Ccdc13 (Coiled-coil domain containing 13), Rattus norvegicus

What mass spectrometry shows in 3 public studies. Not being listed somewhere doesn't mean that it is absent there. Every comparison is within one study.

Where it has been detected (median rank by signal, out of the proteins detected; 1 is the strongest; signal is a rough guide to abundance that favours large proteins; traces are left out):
spermatocytes | rank 700 of 4300 (1 study)
spermatids | rank 740 of 4200 (1 study)
testis | rank 1800 of 5600 (1 study)

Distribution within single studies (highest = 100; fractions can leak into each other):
testis 100

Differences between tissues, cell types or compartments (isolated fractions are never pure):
synaptic vesicle fraction vs synaptosome fraction [Rattus norvegicus brain]: quantified only in Synaptic vesicles (n=3)
testis vs kidney [Rattus norvegicus]: quantified only in testis (n=4)